Caenorhabditis elegans ero-1 (Endoplasmic reticulum oxidoreductin-1)

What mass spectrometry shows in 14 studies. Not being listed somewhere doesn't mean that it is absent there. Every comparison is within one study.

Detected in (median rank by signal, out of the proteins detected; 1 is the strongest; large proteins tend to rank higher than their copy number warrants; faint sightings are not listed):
• young adult | #2400 of 5200 (2 studies, 1100 to 3700)
• whole animal | #2500 of 5000 (3 studies, 2400 to 3500)
• whole body | #2600 of 5200 (3 studies, 2400 to 4200)
• whole organism | #2700 of 4700 (4 studies, 2000 to 3000)
• L4 larva | #3400 of 6000 (1 study)

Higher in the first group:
• ufd-3 mutant vs wild type — whole Caenorhabditis elegans worms — 1.6× (n=3)

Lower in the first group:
• UV-B (60 mJ/cm2, 6 h) vs mock treatment — whole L1 larvae of Caenorhabditis elegans lin-52(n771) mutants — 1.8× (n=5)